## Methig1 – Protein Methig1 in Mus musculus

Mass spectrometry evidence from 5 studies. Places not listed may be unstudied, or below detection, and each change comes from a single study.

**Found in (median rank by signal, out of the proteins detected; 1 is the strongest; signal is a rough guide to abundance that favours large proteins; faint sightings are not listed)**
cortex | #2200 of 6700 (1 study)
skin | #1500 of 2600 (1 study)
preMegE bone marrow progenitors | #2200 of 4200 (1 study)
striatum | #5400 of 7800 (1 study)

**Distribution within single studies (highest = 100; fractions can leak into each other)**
kidney 100, brain 11, liver 11

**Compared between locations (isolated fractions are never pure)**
kidney vs brain — Mus musculus — 9.1× higher (n=2)